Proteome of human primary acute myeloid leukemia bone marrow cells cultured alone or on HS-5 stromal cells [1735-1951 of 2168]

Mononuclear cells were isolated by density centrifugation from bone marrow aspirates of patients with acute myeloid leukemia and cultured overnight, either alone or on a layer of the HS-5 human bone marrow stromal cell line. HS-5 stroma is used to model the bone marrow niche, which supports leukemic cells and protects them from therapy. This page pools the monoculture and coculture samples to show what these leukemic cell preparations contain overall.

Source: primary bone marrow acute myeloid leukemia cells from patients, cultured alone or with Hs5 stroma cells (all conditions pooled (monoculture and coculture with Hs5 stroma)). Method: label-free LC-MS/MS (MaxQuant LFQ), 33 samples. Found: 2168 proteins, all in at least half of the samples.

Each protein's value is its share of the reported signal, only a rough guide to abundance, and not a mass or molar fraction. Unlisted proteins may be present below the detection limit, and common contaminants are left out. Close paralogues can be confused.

| rank | gene | protein name | abundance (ppm) | seen in |
| --- | --- | --- | --- | --- |
| 1735 | RFC5 | Replication factor C subunit 5 | 30 | 23/33 |
| 1736 | HMGCS1 | Hydroxymethylglutaryl-CoA synthase, cytoplasmic | 30 | 19/33 |
| 1737 | IDI1 | Isopentenyl-diphosphate Delta-isomerase 1 | 30 | 24/33 |
| 1738 | EBNA1BP2 | Probable rRNA-processing protein EBP2 | 30 | 25/33 |
| 1739 | SNAPIN | SNARE-associated protein Snapin | 30 | 26/33 |
| 1740 | PCCB | Propionyl-CoA carboxylase beta chain, mitochondrial | 30 | 23/33 |
| 1741 | ACTR1B | Beta-centractin | 30 | 27/33 |
| 1742 | VPS25 | Vacuolar protein-sorting-associated protein 25 | 30 | 27/33 |
| 1743 | CPSF2 | Cleavage and polyadenylation specificity factor subunit 2 | 30 | 27/33 |
| 1744 | CLPP | ATP-dependent Clp protease proteolytic subunit, mitochondrial | 30 | 22/33 |
| 1745 | COMMD3 | COMM domain-containing protein 3 | 30 | 24/33 |
| 1746 | GAPVD1 | GTPase-activating protein and VPS9 domain-containing protein 1 | 30 | 29/33 |
| 1747 | THEMIS2 | Protein THEMIS2 | 30 | 20/33 |
| 1748 | SNW1 | SNW domain-containing protein 1 | 30 | 24/33 |
| 1749 | LIG3 | DNA ligase 3 | 29 | 25/33 |
| 1750 | ITGA5 | Integrin alpha-5 | 29 | 23/33 |
| 1751 | GMPPA | Mannose-1-phosphate guanylyltransferase regulatory subunit alpha | 29 | 31/33 |
| 1752 | MYCBP | c-Myc-binding protein | 29 | 19/33 |
| 1753 | USP9X | Ubiquitin carboxyl-terminal hydrolase 9X | 29 | 25/33 |
| 1754 | RAB32 | Ras-related protein Rab-32 | 29 | 20/33 |
| 1755 | UFD1 | Ubiquitin recognition factor in ER-associated degradation protein 1 | 29 | 20/33 |
| 1756 | CDK5 | Cyclin-dependent kinase 5 | 29 | 28/33 |
| 1757 | LAMTOR3 | Ragulator complex protein LAMTOR3 | 29 | 18/33 |
| 1758 | ARID1A | AT-rich interactive domain-containing protein 1A | 29 | 22/33 |
| 1759 | POLD1 | DNA polymerase delta catalytic subunit | 29 | 23/33 |
| 1760 | PRPF38A | Pre-mRNA-splicing factor 38A | 29 | 20/33 |
| 1761 | NUDT1 | Oxidized purine nucleoside triphosphate hydrolase | 29 | 29/33 |
| 1762 | NDUFA12 | NADH dehydrogenase [ubiquinone] 1 alpha subcomplex subunit 12 | 28 | 21/33 |
| 1763 | GORASP2 | Golgi reassembly-stacking protein 2 | 28 | 19/33 |
| 1764 | LSM1 | U6 snRNA-associated Sm-like protein LSm1 | 28 | 21/33 |
| 1765 | EPS15L1 | Epidermal growth factor receptor substrate 15-like 1 | 28 | 22/33 |
| 1766 | ACSS1 | Acetyl-coenzyme A synthetase 2-like, mitochondrial | 28 | 18/33 |
| 1767 | VPS33A | Vacuolar protein sorting-associated protein 33A | 28 | 31/33 |
| 1768 | PTER | N-acetyltaurine hydrolase | 28 | 25/33 |
| 1769 | PITHD1 | PITH domain-containing protein 1 | 28 | 19/33 |
| 1770 | MFAP1 | Microfibrillar-associated protein 1 | 28 | 22/33 |
| 1771 | TUBG1/TUBG2 | Tubulin gamma-1 chain | 28 | 22/33 |
| 1772 | ILF3 | Interleukin enhancer-binding factor 3 | 28 | 19/33 |
| 1773 | ASPH | Aspartyl/asparaginyl beta-hydroxylase | 28 | 18/33 |
| 1774 | TCEAL3/TCEAL6/TCEAL5 | Transcription elongation factor A protein-like 3 | 28 | 23/33 |
| 1775 | GFPT1 | Glutamine--fructose-6-phosphate aminotransferase [isomerizing] 1 | 28 | 21/33 |
| 1776 | MPI | Mannose-6-phosphate isomerase | 28 | 26/33 |
| 1777 | NDUFS8 | NADH dehydrogenase [ubiquinone] iron-sulfur protein 8, mitochondrial | 28 | 24/33 |
| 1778 | COPS7B | COP9 signalosome complex subunit 7b | 28 | 21/33 |
| 1779 | SEC23IP | SEC23-interacting protein | 28 | 23/33 |
| 1780 | PIK3R1 | Phosphatidylinositol 3-kinase regulatory subunit alpha | 28 | 25/33 |
| 1781 | PTK2B | Protein-tyrosine kinase 2-beta | 27 | 18/33 |
| 1782 | PDP1 | [Pyruvate dehydrogenase [acetyl-transferring]]-phosphatase 1, mitochondrial | 27 | 23/33 |
| 1783 | PDE12 | 2',5'-phosphodiesterase 12 | 27 | 27/33 |
| 1784 | RP2 | Protein XRP2 | 27 | 21/33 |
| 1785 | SEC63 | Translocation protein SEC63 homolog | 27 | 20/33 |
| 1786 | APIP | Methylthioribulose-1-phosphate dehydratase | 27 | 21/33 |
| 1787 | THBS1 | Thrombospondin-1 | 27 | 17/33 |
| 1788 | TXLNA | Alpha-taxilin | 27 | 21/33 |
| 1789 | CEP170 | Centrosomal protein of 170 kDa | 27 | 20/33 |
| 1790 | MSRA | Mitochondrial peptide methionine sulfoxide reductase | 27 | 20/33 |
| 1791 | DDI2 | Protein DDI1 homolog 2 | 27 | 27/33 |
| 1792 | TMT1A | Thiol S-methyltransferase TMT1A | 27 | 18/33 |
| 1793 | SAMSN1 | SAM domain-containing protein SAMSN-1 | 27 | 23/33 |
| 1794 | ARSA | Arylsulfatase A | 27 | 19/33 |
| 1795 | VPS11 | Vacuolar protein sorting-associated protein 11 homolog | 27 | 26/33 |
| 1796 | CDC73 | Parafibromin | 27 | 24/33 |
| 1797 | ADNP | Activity-dependent neuroprotector homeobox protein | 27 | 26/33 |
| 1798 | SYMPK | Symplekin | 27 | 23/33 |
| 1799 | WRNIP1 | ATPase WRNIP1 | 27 | 20/33 |
| 1800 | DDX50 | ATP-dependent RNA helicase DDX50 | 27 | 23/33 |
| 1801 | PTRH2 | Peptidyl-tRNA hydrolase 2, mitochondrial | 27 | 22/33 |
| 1802 | COQ8A | Atypical kinase COQ8A, mitochondrial | 27 | 22/33 |
| 1803 | MPG | DNA-3-methyladenine glycosylase | 27 | 25/33 |
| 1804 | RTCA | RNA 3'-terminal phosphate cyclase | 26 | 24/33 |
| 1805 | KPNA3 | Importin subunit alpha-4 | 26 | 21/33 |
| 1806 | NUP88 | Nuclear pore complex protein Nup88 | 26 | 26/33 |
| 1807 | MYOF | Myoferlin | 26 | 20/33 |
| 1808 | ARSB | Arylsulfatase B | 26 | 24/33 |
| 1809 | TRMT10C | tRNA methyltransferase 10 homolog C | 26 | 20/33 |
| 1810 | PSMF1 | Proteasome inhibitor PI31 subunit | 26 | 17/33 |
| 1811 | GIGYF2 | GRB10-interacting GYF protein 2 | 26 | 22/33 |
| 1812 | PEF1 | Peflin | 26 | 26/33 |
| 1813 | ACBD3 | Golgi resident protein GCP60 | 26 | 22/33 |
| 1814 | MRPL49 | Large ribosomal subunit protein mL49 | 26 | 26/33 |
| 1815 | TOM1 | Target of Myb1 membrane trafficking protein | 26 | 24/33 |
| 1816 | PDPR | Pyruvate dehydrogenase phosphatase regulatory subunit, mitochondrial | 26 | 27/33 |
| 1817 | STXBP3 | Syntaxin-binding protein 3 | 26 | 23/33 |
| 1818 | NUP160 | Nuclear pore complex protein Nup160 | 26 | 26/33 |
| 1819 | GTPBP4 | GTP-binding protein 4 | 26 | 22/33 |
| 1820 | LACTB | Serine beta-lactamase-like protein LACTB, mitochondrial | 26 | 19/33 |
| 1821 | TIMM8B | Mitochondrial import inner membrane translocase subunit Tim8 B | 25 | 20/33 |
| 1822 | BCL2L13 | Bcl-2-like protein 13 | 25 | 23/33 |
| 1823 | PUS1 | Pseudouridylate synthase 1 homolog | 25 | 29/33 |
| 1824 | GRSF1 | G-rich sequence factor 1 | 25 | 22/33 |
| 1825 | HOOK3 | Protein Hook homolog 3 | 25 | 27/33 |
| 1826 | TOLLIP | Toll-interacting protein | 25 | 23/33 |
| 1827 | TERF2IP | Telomeric repeat-binding factor 2-interacting protein 1 | 25 | 21/33 |
| 1828 | EIF2B1 | Translation initiation factor eIF2B subunit alpha | 25 | 20/33 |
| 1829 | TNFAIP8L2 | Tumor necrosis factor alpha-induced protein 8-like protein 2 | 25 | 20/33 |
| 1830 | TP53BP1 | TP53-binding protein 1 | 25 | 21/33 |
| 1831 | RNF20 | E3 ubiquitin-protein ligase BRE1A | 25 | 27/33 |
| 1832 | PM20D2 | Xaa-Arg dipeptidase | 25 | 18/33 |
| 1833 | EIF2B2 | Translation initiation factor eIF2B subunit beta | 25 | 21/33 |
| 1834 | SPTLC2 | Serine palmitoyltransferase 2 | 25 | 22/33 |
| 1835 | RRM2 | Ribonucleoside-diphosphate reductase subunit M2 | 25 | 17/33 |
| 1836 | MYBBP1A | Myb-binding protein 1A | 25 | 22/33 |
| 1837 | MRPS28 | Small ribosomal subunit protein bS1m | 24 | 23/33 |
| 1838 | PGP | Glycerol-3-phosphate phosphatase | 24 | 20/33 |
| 1839 | MRPS23 | Small ribosomal subunit protein mS23 | 24 | 21/33 |
| 1840 | GLRX5 | Glutaredoxin-related protein 5, mitochondrial | 24 | 25/33 |
| 1841 | SCAMP3 | Secretory carrier-associated membrane protein 3 | 24 | 24/33 |
| 1842 | ACSF2 | Medium-chain acyl-CoA ligase ACSF2, mitochondrial | 24 | 23/33 |
| 1843 | CUL4B | Cullin-4B | 24 | 29/33 |
| 1844 | BICD2 | Protein bicaudal D homolog 2 | 24 | 22/33 |
| 1845 | RBM4 | RNA-binding protein 4 | 24 | 25/33 |
| 1846 | SCRN1 | Secernin-1 | 24 | 17/33 |
| 1847 | PDXP | Chronophin | 24 | 27/33 |
| 1848 | GATD1 | Glutamine amidotransferase-like class 1 domain-containing protein 1 | 24 | 28/33 |
| 1849 | DCUN1D1 | DCN1-like protein 1 | 24 | 29/33 |
| 1850 | BROX | BRO1 domain-containing protein BROX | 24 | 26/33 |
| 1851 | BCKDHA | 2-oxoisovalerate dehydrogenase subunit alpha, mitochondrial | 23 | 19/33 |
| 1852 | MMS19 | MMS19 nucleotide excision repair protein homolog | 23 | 22/33 |
| 1853 | PXN | Paxillin | 23 | 19/33 |
| 1854 | WASHC5 | WASH complex subunit 5 | 23 | 29/33 |
| 1855 | RDX | Radixin | 23 | 20/33 |
| 1856 | SUMF2 | Inactive C-alpha-formylglycine-generating enzyme 2 | 23 | 18/33 |
| 1857 | MRPS27 | Small ribosomal subunit protein mS27 | 23 | 26/33 |
| 1858 | PCYOX1 | Prenylcysteine oxidase 1 | 23 | 20/33 |
| 1859 | TRIM33 | E3 ubiquitin-protein ligase TRIM33 | 23 | 25/33 |
| 1860 | GNAS | Guanine nucleotide-binding protein G(s) subunit alpha isoforms short | 23 | 19/33 |
| 1861 | CLIP2 | CAP-Gly domain-containing linker protein 2 | 23 | 17/33 |
| 1862 | UBE2L6 | Ubiquitin/ISG15-conjugating enzyme E2 L6 | 23 | 19/33 |
| 1863 | ARL8B | ADP-ribosylation factor-like protein 8B | 23 | 17/33 |
| 1864 | IRAK4 | Interleukin-1 receptor-associated kinase 4 | 23 | 18/33 |
| 1865 | ICAM1 | Intercellular adhesion molecule 1 | 23 | 18/33 |
| 1866 | SPTLC1 | Serine palmitoyltransferase 1 | 23 | 20/33 |
| 1867 | EXOSC9 | Exosome complex component RRP45 | 23 | 22/33 |
| 1868 | MTX2 | Metaxin-2 | 23 | 26/33 |
| 1869 | GID8 | Glucose-induced degradation protein 8 homolog | 23 | 24/33 |
| 1870 | HMBS | Porphobilinogen deaminase | 22 | 20/33 |
| 1871 | RASSF2 | Ras association domain-containing protein 2 | 22 | 26/33 |
| 1872 | AASDHPPT | L-aminoadipate-semialdehyde dehydrogenase-phosphopantetheinyl transferase | 22 | 22/33 |
| 1873 | CRYL1 | Lambda-crystallin homolog | 22 | 20/33 |
| 1874 | THOC2 | THO complex subunit 2 | 22 | 22/33 |
| 1875 | PPP1CC | Serine/threonine-protein phosphatase PP1-gamma catalytic subunit | 22 | 23/33 |
| 1876 | RPIA | Ribose-5-phosphate isomerase | 22 | 18/33 |
| 1877 | HMG20A | High mobility group protein 20A | 22 | 22/33 |
| 1878 | SELENOF | Selenoprotein F | 22 | 23/33 |
| 1879 | SIPA1 | Signal-induced proliferation-associated protein 1 | 22 | 23/33 |
| 1880 | RBM26 | RNA-binding protein 26 | 22 | 27/33 |
| 1881 | AHCYL1 | S-adenosylhomocysteine hydrolase-like protein 1 | 22 | 19/33 |
| 1882 | CTDP1 | RNA polymerase II subunit A C-terminal domain phosphatase | 22 | 25/33 |
| 1883 | FDXR | NADPH:adrenodoxin oxidoreductase, mitochondrial | 22 | 20/33 |
| 1884 | ENY2 | Transcription and mRNA export factor ENY2 | 22 | 18/33 |
| 1885 | RPS6KA1 | Ribosomal protein S6 kinase alpha-1 | 22 | 19/33 |
| 1886 | VPS26C | Vacuolar protein sorting-associated protein 26C | 22 | 26/33 |
| 1887 | AP3S1 | AP-3 complex subunit sigma-1 | 22 | 26/33 |
| 1888 | RABEP2 | Rab GTPase-binding effector protein 2 | 22 | 25/33 |
| 1889 | SMARCA4 | SWI/SNF-related matrix-associated actin-dependent regulator of chromatin subfamily A member 4 | 22 | 19/33 |
| 1890 | RAB8B | Ras-related protein Rab-8B | 22 | 30/33 |
| 1891 | HS1BP3 | HCLS1-binding protein 3 | 21 | 19/33 |
| 1892 | LAMTOR1 | Ragulator complex protein LAMTOR1 | 21 | 18/33 |
| 1893 | POGLUT3 | Protein O-glucosyltransferase 3 | 21 | 20/33 |
| 1894 | NCLN | BOS complex subunit NCLN | 21 | 17/33 |
| 1895 | GOLGA3 | Golgin subfamily A member 3 | 21 | 23/33 |
| 1896 | USP47 | Ubiquitin carboxyl-terminal hydrolase 47 | 21 | 23/33 |
| 1897 | PLXNB2 | Plexin-B2 | 21 | 21/33 |
| 1898 | DCTD | Deoxycytidylate deaminase | 21 | 18/33 |
| 1899 | VPS36 | Vacuolar protein-sorting-associated protein 36 | 21 | 20/33 |
| 1900 | IPO4 | Importin-4 | 21 | 24/33 |
| 1901 | CARM1 | Histone-arginine methyltransferase CARM1 | 21 | 23/33 |
| 1902 | DPM1 | Dolichol-phosphate mannosyltransferase subunit 1 | 21 | 19/33 |
| 1903 | ATAD3A | ATPase family AAA domain-containing protein 3A | 21 | 20/33 |
| 1904 | EIF1 | Eukaryotic translation initiation factor 1 | 21 | 23/33 |
| 1905 | GNL3 | Guanine nucleotide-binding protein-like 3 | 21 | 22/33 |
| 1906 | MAPKAPK2 | MAP kinase-activated protein kinase 2 | 21 | 22/33 |
| 1907 | FDFT1 | Squalene synthase | 21 | 18/33 |
| 1908 | LARP7 | La-related protein 7 | 21 | 21/33 |
| 1909 | STAT5B | Signal transducer and activator of transcription 5B | 21 | 23/33 |
| 1910 | PLOD1 | Procollagen-lysine,2-oxoglutarate 5-dioxygenase 1 | 21 | 18/33 |
| 1911 | RIC8A | Chaperone Ric-8A | 21 | 21/33 |
| 1912 | GRWD1 | Glutamate-rich WD repeat-containing protein 1 | 21 | 22/33 |
| 1913 | MRPL11 | Large ribosomal subunit protein uL11m | 21 | 20/33 |
| 1914 | IKBKG | NF-kappa-B essential modulator | 21 | 24/33 |
| 1915 | TRIM21 | E3 ubiquitin-protein ligase TRIM21 | 21 | 19/33 |
| 1916 | PML | Protein PML | 21 | 20/33 |
| 1917 | MAX | Protein max | 21 | 18/33 |
| 1918 | STRN3 | Striatin-3 | 20 | 22/33 |
| 1919 | RRP12 | RRP12-like protein | 20 | 20/33 |
| 1920 | PNKP | Bifunctional polynucleotide phosphatase/kinase | 20 | 25/33 |
| 1921 | CCDC93 | Coiled-coil domain-containing protein 93 | 20 | 23/33 |
| 1922 | LRCH4 | Leucine-rich repeat and calponin homology domain-containing protein 4 | 20 | 27/33 |
| 1923 | VAMP7 | Vesicle-associated membrane protein 7 | 20 | 25/33 |
| 1924 | ABCF2 | ATP-binding cassette sub-family F member 2 | 20 | 19/33 |
| 1925 | STING1 | Stimulator of interferon genes protein | 20 | 18/33 |
| 1926 | MRPL46 | Large ribosomal subunit protein mL46 | 20 | 19/33 |
| 1927 | CSTF3 | Cleavage stimulation factor subunit 3 | 20 | 25/33 |
| 1928 | EPB41L2 | Band 4.1-like protein 2 | 20 | 18/33 |
| 1929 | ISYNA1 | Inositol-3-phosphate synthase 1 | 20 | 21/33 |
| 1930 | UBA7 | Ubiquitin-like modifier-activating enzyme 7 | 20 | 18/33 |
| 1931 | PIGS | GPI-anchor transamidase component PIGS | 20 | 19/33 |
| 1932 | MMUT | Methylmalonyl-CoA mutase, mitochondrial | 20 | 25/33 |
| 1933 | RNF213 | E3 ubiquitin-protein ligase RNF213 | 20 | 23/33 |
| 1934 | BCS1L | Mitochondrial chaperone BCS1 | 20 | 28/33 |
| 1935 | PRPSAP2 | Phosphoribosyl pyrophosphate synthase-associated protein 2 | 20 | 22/33 |
| 1936 | GBA1 | Lysosomal acid glucosylceramidase | 20 | 20/33 |
| 1937 | ZFR | Zinc finger RNA-binding protein | 20 | 19/33 |
| 1938 | ZEB2 | Zinc finger E-box-binding homeobox 2 | 20 | 23/33 |
| 1939 | GEMIN5 | Gem-associated protein 5 | 20 | 23/33 |
| 1940 | TBC1D13 | TBC1 domain family member 13 | 20 | 23/33 |
| 1941 | UBE2O | (E3-independent) E2 ubiquitin-conjugating enzyme | 20 | 24/33 |
| 1942 | RRP9 | U3 small nucleolar RNA-interacting protein 2 | 20 | 19/33 |
| 1943 | PELO | Protein pelota homolog | 20 | 23/33 |
| 1944 | EML3 | Echinoderm microtubule-associated protein-like 3 | 19 | 24/33 |
| 1945 | METTL3 | N(6)-adenosine-methyltransferase catalytic subunit METTL3 | 19 | 22/33 |
| 1946 | EIF2B3 | Translation initiation factor eIF2B subunit gamma | 19 | 25/33 |
| 1947 | STAB1 | Stabilin-1 | 19 | 17/33 |
| 1948 | PRPSAP1 | Phosphoribosyl pyrophosphate synthase-associated protein 1 | 19 | 30/33 |
| 1949 | NELFB | Negative elongation factor B | 19 | 26/33 |
| 1950 | RGS10 | Regulator of G-protein signaling 10 | 19 | 19/33 |
| 1951 | ELAC2 | Zinc phosphodiesterase ELAC protein 2 | 19 | 23/33 |